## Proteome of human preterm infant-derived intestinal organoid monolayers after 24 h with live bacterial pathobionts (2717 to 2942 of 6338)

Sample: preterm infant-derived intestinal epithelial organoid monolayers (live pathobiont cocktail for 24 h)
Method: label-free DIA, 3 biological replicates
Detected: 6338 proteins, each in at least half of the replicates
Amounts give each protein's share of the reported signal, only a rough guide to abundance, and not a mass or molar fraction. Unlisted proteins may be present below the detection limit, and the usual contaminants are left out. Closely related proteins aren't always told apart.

2717. PDSS2 – All trans-polyprenyl-diphosphate synthase PDSS2 [Q86YH6] — 23 ppm
2718. MICAL2 – [F-actin]-monooxygenase MICAL2 [O94851] — 23 ppm
2719. UACA – Uveal autoantigen with coiled-coil domains and ankyrin repeats [Q9BZF9] — 23 ppm
2720. WDR44 – WD repeat-containing protein 44 [Q5JSH3] — 23 ppm
2721. MSI2 – RNA-binding protein Musashi homolog 2 [Q96DH6] — 23 ppm
2722. TIGAR – Fructose-2,6-bisphosphatase TIGAR [Q9NQ88] — 23 ppm
2723. MFF – Mitochondrial fission factor [Q9GZY8] — 23 ppm
2724. DDX46 – Probable ATP-dependent RNA helicase DDX46 [Q7L014] — 23 ppm
2725. SLC35A1 – CMP-sialic acid transporter [P78382] — 23 ppm
2726. MRPL9 – Large ribosomal subunit protein bL9m [Q9BYD2] — 23 ppm
2727. EDC3 – Enhancer of mRNA-decapping protein 3 [Q96F86] — 23 ppm
2728. LUC7L3 – Luc7-like protein 3 [O95232] — 23 ppm
2729. PEX14 – Peroxisomal membrane protein PEX14 [O75381] — 23 ppm
2730. ASH2L – Set1/Ash2 histone methyltransferase complex subunit ASH2 [Q9UBL3] — 23 ppm
2731. ANO9 – Anoctamin-9 [A1A5B4] — 23 ppm
2732. MRPL46 – Large ribosomal subunit protein mL46 [Q9H2W6] — 23 ppm
2733. SVIL – Supervillin [O95425] — 23 ppm
2734. RHOT1 – Mitochondrial Rho GTPase 1 [Q8IXI2] — 23 ppm
2735. ENPP4 – Bis(5'-adenosyl)-triphosphatase ENPP4 [Q9Y6X5] — 23 ppm
2736. EMC7 – Endoplasmic reticulum membrane protein complex subunit 7 [Q9NPA0] — 23 ppm
2737. GSKIP – GSK3B-interacting protein [Q9P0R6] — 23 ppm
2738. SEMA4G – Semaphorin-4G [Q9NTN9] — 23 ppm
2739. TIMM13 – Mitochondrial import inner membrane translocase subunit Tim13 [Q9Y5L4] — 23 ppm
2740. GPR89A/GPR89B – Golgi pH regulator A [B7ZAQ6] — 23 ppm
2741. COPS8 – COP9 signalosome complex subunit 8 [Q99627] — 23 ppm
2742. TOMM40L – Mitochondrial import receptor subunit TOM40B [Q969M1] — 23 ppm
2743. MAN1A1 – Mannosyl-oligosaccharide 1,2-alpha-mannosidase IA [P33908] — 23 ppm
2744. FRK – Tyrosine-protein kinase FRK [P42685] — 23 ppm
2745. RBM25 – RNA-binding protein 25 [P49756] — 23 ppm
2746. SLC33A1 – Acetyl-coenzyme A transporter 1 [O00400] — 23 ppm
2747. FNBP1L – Formin-binding protein 1-like [Q5T0N5] — 23 ppm
2748. MRPL44 – Large ribosomal subunit protein mL44 [Q9H9J2] — 23 ppm
2749. MAGEE1 – Melanoma-associated antigen E1 [Q9HCI5] — 23 ppm
2750. SERPINB8 – Serpin B8 [P50452] — 23 ppm
2751. RELCH – RAB11-binding protein RELCH [Q9P260] — 23 ppm
2752. SCO2 – Protein SCO2 homolog, mitochondrial [O43819] — 23 ppm
2753. FAM210A – Protein FAM210A [Q96ND0] — 23 ppm
2754. ESRP1 – Epithelial splicing regulatory protein 1 [Q6NXG1] — 23 ppm
2755. BTNL8 – Butyrophilin-like protein 8 [Q6UX41] — 23 ppm
2756. PAK4 – Serine/threonine-protein kinase PAK 4 [O96013] — 23 ppm
2757. ATP2B4 – Plasma membrane calcium-transporting ATPase 4 [P23634] — 23 ppm
2758. LYN – Tyrosine-protein kinase Lyn [P07948] — 23 ppm
2759. MT-ND2 – NADH-ubiquinone oxidoreductase chain 2 [P03891] — 23 ppm
2760. USP39 – Ubiquitin carboxyl-terminal hydrolase 39 [Q53GS9] — 23 ppm
2761. TUBB3 – Tubulin beta-3 chain [Q13509] — 22 ppm
2762. KLC2 – Kinesin light chain 2 [Q9H0B6] — 22 ppm
2763. LXN – Latexin [Q9BS40] — 22 ppm
2764. PRPF31 – U4/U6 small nuclear ribonucleoprotein Prp31 [Q8WWY3] — 22 ppm
2765. POLDIP2 – Polymerase delta-interacting protein 2 [Q9Y2S7] — 22 ppm
2766. LDLR – Low-density lipoprotein receptor [P01130] — 22 ppm
2767. NME3 – Nucleoside diphosphate kinase 3 [Q13232] — 22 ppm
2768. EVPL – Envoplakin [Q92817] — 22 ppm
2769. RMDN3 – Regulator of microtubule dynamics protein 3 [Q96TC7] — 22 ppm
2770. MRPL45 – Large ribosomal subunit protein mL45 [Q9BRJ2] — 22 ppm
2771. TRAPPC4 – Trafficking protein particle complex subunit 4 [Q9Y296] — 22 ppm
2772. ARSA – Arylsulfatase A [P15289] — 22 ppm
2773. GOLGA5 – Golgin subfamily A member 5 [Q8TBA6] — 22 ppm
2774. SLC1A1 – Excitatory amino acid transporter 3 [P43005] — 22 ppm
2775. MRPS35 – Small ribosomal subunit protein mS35 [P82673] — 22 ppm
2776. VIPAS39 – Spermatogenesis-defective protein 39 homolog [Q9H9C1] — 22 ppm
2777. PYGL – Glycogen phosphorylase, liver form [P06737] — 22 ppm
2778. HS3ST1 – Heparan sulfate glucosamine 3-O-sulfotransferase 1 [O14792] — 22 ppm
2779. NPNT – Nephronectin [Q6UXI9] — 22 ppm
2780. COG7 – Conserved oligomeric Golgi complex subunit 7 [P83436] — 22 ppm
2781. CCDC51 – Mitochondrial potassium channel [Q96ER9] — 22 ppm
2782. TSPAN15 – Tetraspanin-15 [O95858] — 22 ppm
2783. SWAP70 – Switch-associated protein 70 [Q9UH65] — 22 ppm
2784. MFN2 – Mitofusin-2 [O95140] — 22 ppm
2785. LCLAT1 – Lysocardiolipin acyltransferase 1 [Q6UWP7] — 22 ppm
2786. MYO1B – Unconventional myosin-Ib [O43795] — 22 ppm
2787. EPB41L5 – Band 4.1-like protein 5 [Q9HCM4] — 22 ppm
2788. HNF4G – Hepatocyte nuclear factor 4-gamma [Q14541] — 22 ppm
2789. DNMBP – Dynamin-binding protein [Q6XZF7] — 22 ppm
2790. MAPRE3 – Microtubule-associated protein RP/EB family member 3 [Q9UPY8] — 22 ppm
2791. PDS5A – Sister chromatid cohesion protein PDS5 homolog A [Q29RF7] — 22 ppm
2792. MRI1 – Methylthioribose-1-phosphate isomerase [Q9BV20] — 22 ppm
2793. PNPT1 – Polyribonucleotide nucleotidyltransferase 1, mitochondrial [Q8TCS8] — 22 ppm
2794. THOC3 – THO complex subunit 3 [Q96J01] — 22 ppm
2795. KIAA0319L – Dyslexia-associated protein KIAA0319-like protein [Q8IZA0] — 22 ppm
2796. EXOC5 – Exocyst complex component 5 [O00471] — 22 ppm
2797. PITHD1 – PITH domain-containing protein 1 [Q9GZP4] — 22 ppm
2798. CLNS1A – Methylosome subunit pICln [P54105] — 22 ppm
2799. TRIM56 – E3 ubiquitin-protein ligase TRIM56 [Q9BRZ2] — 22 ppm
2800. FAAH – Fatty-acid amide hydrolase 1 [O00519] — 22 ppm
2801. WIPF2 – WAS/WASL-interacting protein family member 2 [Q8TF74] — 22 ppm
2802. RPA2 – Replication protein A 32 kDa subunit [P15927] — 22 ppm
2803. MRPS15 – Small ribosomal subunit protein uS15m [P82914] — 22 ppm
2804. STX5 – Syntaxin-5 [Q13190] — 22 ppm
2805. SIRT2 – NAD-dependent protein deacetylase sirtuin-2 [Q8IXJ6] — 22 ppm
2806. MRPS6 – Small ribosomal subunit protein bS6m [P82932] — 22 ppm
2807. FXR1 – RNA-binding protein FXR1 [P51114] — 22 ppm
2808. DCTN3 – Dynactin subunit 3 [O75935] — 22 ppm
2809. NUP50 – Nuclear pore complex protein Nup50 [Q9UKX7] — 22 ppm
2810. PPP2R5D – Serine/threonine-protein phosphatase 2A 56 kDa regulatory subunit delta isoform [Q14738] — 22 ppm
2811. GDF15 – Growth/differentiation factor 15 [Q99988] — 22 ppm
2812. TACSTD2 – Tumor-associated calcium signal transducer 2 [P09758] — 22 ppm
2813. MCAT – Malonyl-CoA-acyl carrier protein transacylase, mitochondrial [Q8IVS2] — 22 ppm
2814. FAHD2A – Oxaloacetate tautomerase FAHD2A, mitochondrial [Q96GK7] — 22 ppm
2815. MRPL54 – Large ribosomal subunit protein mL54 [Q6P161] — 22 ppm
2816. YIPF6 – Protein YIPF6 [Q96EC8] — 22 ppm
2817. ADAP1 – Arf-GAP with dual PH domain-containing protein 1 [O75689] — 22 ppm
2818. WASHC5 – WASH complex subunit 5 [Q12768] — 22 ppm
2819. EMC4 – ER membrane protein complex subunit 4 [Q5J8M3] — 22 ppm
2820. Q6ZSR9 – Uncharacterized protein FLJ45252 — 22 ppm
2821. SUPV3L1 – ATP-dependent RNA helicase SUPV3L1, mitochondrial [Q8IYB8] — 22 ppm
2822. RHEB – GTP-binding protein Rheb [Q15382] — 22 ppm
2823. TRMT10C – tRNA methyltransferase 10 homolog C [Q7L0Y3] — 22 ppm
2824. BSDC1 – BSD domain-containing protein 1 [Q9NW68] — 22 ppm
2825. GPR108 – Protein GPR108 [Q9NPR9] — 22 ppm
2826. UBE3A – Ubiquitin-protein ligase E3A [Q05086] — 22 ppm
2827. EIF2B5 – Translation initiation factor eIF2B subunit epsilon [Q13144] — 22 ppm
2828. MRPL12 – Large ribosomal subunit protein bL12m [P52815] — 22 ppm
2829. TNS3 – Tensin-3 [Q68CZ2] — 22 ppm
2830. SYNPO – Synaptopodin [Q8N3V7] — 22 ppm
2831. TATDN1 – Deoxyribonuclease TATDN1 [Q6P1N9] — 22 ppm
2832. TMED3 – Transmembrane emp24 domain-containing protein 3 [Q9Y3Q3] — 22 ppm
2833. PGGT1B – Geranylgeranyl transferase type-1 subunit beta [P53609] — 22 ppm
2834. NUDCD2 – NudC domain-containing protein 2 [Q8WVJ2] — 22 ppm
2835. GRSF1 – G-rich sequence factor 1 [Q12849] — 22 ppm
2836. MDK – Midkine [P21741] — 22 ppm
2837. EXOC4 – Exocyst complex component 4 [Q96A65] — 22 ppm
2838. YBX1 – Y-box-binding protein 1 [P67809] — 22 ppm
2839. VPS37B – Vacuolar protein sorting-associated protein 37B [Q9H9H4] — 22 ppm
2840. GSK3A – Glycogen synthase kinase-3 alpha [P49840] — 22 ppm
2841. UBR1 – E3 ubiquitin-protein ligase UBR1 [Q8IWV7] — 21 ppm
2842. NAA10 – N-alpha-acetyltransferase 10 [P41227] — 21 ppm
2843. ACP6 – Lysophosphatidic acid phosphatase type 6 [Q9NPH0] — 21 ppm
2844. MACC1 – Metastasis-associated in colon cancer protein 1 [Q6ZN28] — 21 ppm
2845. DDC – Aromatic-L-amino-acid decarboxylase [P20711] — 21 ppm
2846. VPS51 – Vacuolar protein sorting-associated protein 51 homolog [Q9UID3] — 21 ppm
2847. DNM1 – Dynamin-1 [Q05193] — 21 ppm
2848. ADGRG7 – Adhesion G-protein coupled receptor G7 [Q96K78] — 21 ppm
2849. DHPS – Deoxyhypusine synthase [P49366] — 21 ppm
2850. NBAS – NBAS subunit of NRZ tethering complex [A2RRP1] — 21 ppm
2851. MTREX – Exosome RNA helicase MTR4 [P42285] — 21 ppm
2852. MTA2 – Metastasis-associated protein MTA2 [O94776] — 21 ppm
2853. MRPS31 – Small ribosomal subunit protein mS31 [Q92665] — 21 ppm
2854. NUP153 – Nuclear pore complex protein Nup153 [P49790] — 21 ppm
2855. USP24 – Ubiquitin carboxyl-terminal hydrolase 24 [Q9UPU5] — 21 ppm
2856. MRPL20 – Large ribosomal subunit protein bL20m [Q9BYC9] — 21 ppm
2857. DIS3 – Exosome complex exonuclease RRP44 [Q9Y2L1] — 21 ppm
2858. COG3 – Conserved oligomeric Golgi complex subunit 3 [Q96JB2] — 21 ppm
2859. RHBDF1 – Inactive rhomboid protein 1 [Q96CC6] — 21 ppm
2860. PCYOX1L – Prenylcysteine oxidase 1-like [Q8NBM8] — 21 ppm
2861. CLDN1 – Claudin-1 [O95832] — 21 ppm
2862. HGS – Hepatocyte growth factor-regulated tyrosine kinase substrate [O14964] — 21 ppm
2863. ISYNA1 – Inositol-3-phosphate synthase 1 [Q9NPH2] — 21 ppm
2864. ACTL6A – Actin-like protein 6A [O96019] — 21 ppm
2865. XPOT – Exportin-T [O43592] — 21 ppm
2866. U2SURP – U2 snRNP-associated SURP motif-containing protein [O15042] — 21 ppm
2867. NUBP2 – Cytosolic Fe-S cluster assembly factor NUBP2 [Q9Y5Y2] — 21 ppm
2868. B3GNT3 – N-acetyllactosaminide beta-1,3-N-acetylglucosaminyltransferase 3 [Q9Y2A9] — 21 ppm
2869. CEP350 – Centrosome-associated protein 350 [Q5VT06] — 21 ppm
2870. LEMD3 – Inner nuclear membrane protein Man1 [Q9Y2U8] — 21 ppm
2871. DCTN4 – Dynactin subunit 4 [Q9UJW0] — 21 ppm
2872. GIGYF2 – GRB10-interacting GYF protein 2 [Q6Y7W6] — 21 ppm
2873. LYPLAL1 – Lysophospholipase-like protein 1 [Q5VWZ2] — 21 ppm
2874. NFKB1 – Nuclear factor NF-kappa-B p105 subunit [P19838] — 21 ppm
2875. PUM1 – Pumilio homolog 1 [Q14671] — 21 ppm
2876. NUDT9 – ADP-ribose pyrophosphatase, mitochondrial [Q9BW91] — 21 ppm
2877. TMT1A – Thiol S-methyltransferase TMT1A [Q9H8H3] — 21 ppm
2878. LRRFIP2 – Leucine-rich repeat flightless-interacting protein 2 [Q9Y608] — 21 ppm
2879. GALNT4 – Polypeptide N-acetylgalactosaminyltransferase 4 [Q8N4A0] — 21 ppm
2880. REEP3 – Receptor expression-enhancing protein 3 [Q6NUK4] — 21 ppm
2881. PATL1 – Protein PAT1 homolog 1 [Q86TB9] — 21 ppm
2882. BABAM2 – BRISC and BRCA1-A complex member 2 [Q9NXR7] — 21 ppm
2883. SEC11C – Signal peptidase complex catalytic subunit SEC11C [Q9BY50] — 21 ppm
2884. SNF8 – Vacuolar-sorting protein SNF8 [Q96H20] — 21 ppm
2885. MRPL53 – Large ribosomal subunit protein mL53 [Q96EL3] — 21 ppm
2886. RBM10 – RNA-binding protein 10 [P98175] — 21 ppm
2887. NUP85 – Nuclear pore complex protein Nup85 [Q9BW27] — 21 ppm
2888. SMARCA2/SMARCA4 – SWI/SNF-related matrix-associated actin-dependent regulator of chromatin subfamily A member 2 [P51531] — 21 ppm
2889. TBC1D10B – TBC1 domain family member 10B [Q4KMP7] — 21 ppm
2890. SHC1 – SHC-transforming protein 1 [P29353] — 21 ppm
2891. PTPN6 – Tyrosine-protein phosphatase non-receptor type 6 [P29350] — 21 ppm
2892. SLC6A19 – Sodium-dependent neutral amino acid transporter B(0)AT1 [Q695T7] — 21 ppm
2893. SNX27 – Sorting nexin-27 [Q96L92] — 21 ppm
2894. CUL1 – Cullin-1 [Q13616] — 21 ppm
2895. PTPRK – Receptor-type tyrosine-protein phosphatase kappa [Q15262] — 21 ppm
2896. PPID – Peptidyl-prolyl cis-trans isomerase D [Q08752] — 21 ppm
2897. IK – Protein Red [Q13123] — 21 ppm
2898. PHYKPL – 5-phosphohydroxy-L-lysine phospho-lyase [Q8IUZ5] — 21 ppm
2899. ARHGAP12 – Rho GTPase-activating protein 12 [Q8IWW6] — 21 ppm
2900. CLIP1 – CAP-Gly domain-containing linker protein 1 [P30622] — 21 ppm
2901. RABL3 – Rab-like protein 3 [Q5HYI8] — 21 ppm
2902. NUDT16 – U8 snoRNA-decapping enzyme [Q96DE0] — 21 ppm
2903. FAM13A – Protein FAM13A [O94988] — 21 ppm
2904. ARFGEF2 – Brefeldin A-inhibited guanine nucleotide-exchange protein 2 [Q9Y6D5] — 21 ppm
2905. SDC4 – Syndecan-4 [P31431] — 21 ppm
2906. TIAL1 – Nucleolysin TIAR [Q01085] — 21 ppm
2907. TRAPPC1 – Trafficking protein particle complex subunit 1 [Q9Y5R8] — 21 ppm
2908. TBC1D22A – TBC1 domain family member 22A [Q8WUA7] — 21 ppm
2909. LSM2 – U6 snRNA-associated Sm-like protein LSm2 [Q9Y333] — 21 ppm
2910. SKIC3 – Superkiller complex protein 3 [Q6PGP7] — 21 ppm
2911. CHCHD1 – Small ribosomal subunit protein mS37 [Q96BP2] — 21 ppm
2912. TIMM23 – Mitochondrial import inner membrane translocase subunit Tim23 [O14925] — 21 ppm
2913. LGALS8 – Galectin-8 [O00214] — 21 ppm
2914. PML – Protein PML [P29590] — 21 ppm
2915. PPIG – Peptidyl-prolyl cis-trans isomerase G [Q13427] — 21 ppm
2916. METAP2 – Methionine aminopeptidase 2 [P50579] — 21 ppm
2917. ARFGAP1 – ADP-ribosylation factor GTPase-activating protein 1 [Q8N6T3] — 21 ppm
2918. TFCP2 – Alpha-globin transcription factor CP2 [Q12800] — 20 ppm
2919. FLOT2 – Flotillin-2 [Q14254] — 20 ppm
2920. EMC8 – ER membrane protein complex subunit 8 [O43402] — 20 ppm
2921. ACSS3 – Acyl-CoA synthetase short-chain family member 3, mitochondrial [Q9H6R3] — 20 ppm
2922. TTC1 – Tetratricopeptide repeat protein 1 [Q99614] — 20 ppm
2923. THOP1 – Thimet oligopeptidase [P52888] — 20 ppm
2924. ENTPD8 – Ectonucleoside triphosphate diphosphohydrolase 8 [Q5MY95] — 20 ppm
2925. LSM14A – Protein LSM14 homolog A [Q8ND56] — 20 ppm
2926. LRCH1 – Leucine-rich repeat and calponin homology domain-containing protein 1 [Q9Y2L9] — 20 ppm
2927. BCKDK – Branched-chain alpha-ketoacid dehydrogenase kinase [O14874] — 20 ppm
2928. NUP107 – Nuclear pore complex protein Nup107 [P57740] — 20 ppm
2929. TRAPPC8 – Trafficking protein particle complex subunit 8 [Q9Y2L5] — 20 ppm
2930. MFSD10 – Major facilitator superfamily domain-containing protein 10 [Q14728] — 20 ppm
2931. ALDH4A1 – Delta-1-pyrroline-5-carboxylate dehydrogenase, mitochondrial [P30038] — 20 ppm
2932. ARMC1 – Armadillo repeat-containing protein 1 [Q9NVT9] — 20 ppm
2933. DOCK7 – Dedicator of cytokinesis protein 7 [Q96N67] — 20 ppm
2934. FCHO2 – F-BAR domain only protein 2 [Q0JRZ9] — 20 ppm
2935. NTMT1 – N-terminal Xaa-Pro-Lys N-methyltransferase 1 [Q9BV86] — 20 ppm
2936. FNTA – Protein farnesyltransferase/geranylgeranyltransferase type-1 subunit alpha [P49354] — 20 ppm
2937. UGT1A8 – UDP-glucuronosyltransferase 1A8 [Q9HAW9] — 20 ppm
2938. TXNIP – Thioredoxin-interacting protein [Q9H3M7] — 20 ppm
2939. WDR13 – WD repeat-containing protein 13 [Q9H1Z4] — 20 ppm
2940. PPM1B – Protein phosphatase 1B [O75688] — 20 ppm
2941. CIRBP – Cold-inducible RNA-binding protein [Q14011] — 20 ppm
2942. MECR – Enoyl-[acyl-carrier-protein] reductase, mitochondrial [Q9BV79] — 20 ppm